== Escherichia coli fkpA, FKBP-type peptidyl-prolyl cis-trans isomerase FkpA [P45523] ==

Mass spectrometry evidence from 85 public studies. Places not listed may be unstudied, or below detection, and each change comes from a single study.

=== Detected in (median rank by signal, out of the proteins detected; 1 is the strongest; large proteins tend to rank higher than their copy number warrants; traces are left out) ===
- cultured cells (Escherichia coli with Escherichia virus T7)	#140 of 2700 (1 study)
- biofilm	#160 of 2100 (2 studies, 140 to 180)
- adhered cells	#120 of 1000 (1 study)
- cultured cells (Escherichia coli with Piromyces finnis)	#180 of 1600 (1 study)
- cultured cells	#180 of 1600 (71 studies, middle half 130 to 240)
- cultured cells (Escherichia coli with Escherichia phage hildybeyeler)	#320 of 2400 (1 study)
- cultured cells (Escherichia coli with Eggerthella lenta)	#280 of 1300 (1 study)
- bdelloplasts (Escherichia coli with Bdellovibrio bacteriovorus)	#310 of 670 (1 study)
- SNU-C5 cells (Homo sapiens with Escherichia coli)	#3100 of 9100 (1 study)

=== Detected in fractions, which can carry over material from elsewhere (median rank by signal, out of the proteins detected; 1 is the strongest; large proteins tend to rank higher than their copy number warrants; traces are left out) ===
- colony biofilm, outer membrane and extracellular matrix	#71 of 610 (1 study)
- cultured cells, extracellular vesicles	#79 of 660 (2 studies, 34 to 120)
- cultured cells, soluble fraction	#200 of 2100 (1 study)
- cultured cells, Tris-soluble fraction	#150 of 830 (1 study)
- cultured cells, 20S particles	#180 of 1100 (1 study)
- culture medium (Escherichia phage lambda with Escherichia coli)	#250 of 1500 (1 study)
- cultured cells, insoluble fraction	#300 of 1900 (3 studies, 40 to 330)
- cultured cells, protein aggregates	#540 of 2400 (1 study)

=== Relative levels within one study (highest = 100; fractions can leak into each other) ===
- fractions of cultured cells: membrane vesicles, gradient fraction 5 100, membrane vesicles, gradient fraction 6 100, membrane vesicles, gradient fraction 10 91, membrane vesicles, gradient fraction 11 89, down to membrane vesicles, gradient fraction 2 56
- fractions of cultured cells: Tris-soluble fraction 100, Tris/Triton X-100-soluble fraction 71

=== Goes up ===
- Escherichia coli K-12 MG1655 cells | L31 deletion vs wild type | 1.6x (n=3)
- Escherichia coli K-12 cells growing in LB | 90 min outgrowth vs stationary phase (0 min) | 1.7x (n=2)
- Escherichia coli K-12 MG1655 cells grown in Gutnick minimal medium and nitrogen-starved for 24 h | hfq deletion vs wild type | 2.4x (n=3)
- Escherichia coli ATCC 25922 grown to early stationary phase in Mueller-Hinton broth | nitroxoline-resistant mutant M1 vs wild type | 1.6x (n=4)
- engineered formatotrophic Escherichia coli K4 strains | evolved K4Me1 vs K4e parental strain | 1.6x (n=3)
- human SNU-C5 colorectal cancer cells | EPEC-0 infection (2 h) vs uninfected | 7.9x (n=2)
- human SNU-C5 colorectal cancer cells | EPEC-1 infection (2 h) vs uninfected | 41x (n=2)
- human SNU-C5 colorectal cancer cells | EPEC-2 infection (2 h) vs uninfected | 31x (n=2)
- human SNU-C5 colorectal cancer cells | EPEC-1 TirAA infection (2 h) vs uninfected | 48x (n=2)

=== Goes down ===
- OOPS interphase (protein-RNA adducts) from UV-cross-linked Escherichia coli K-12 DH5α cells grown in M9LB medium | early stationary phase vs exponential phase | 1.5x (n=3)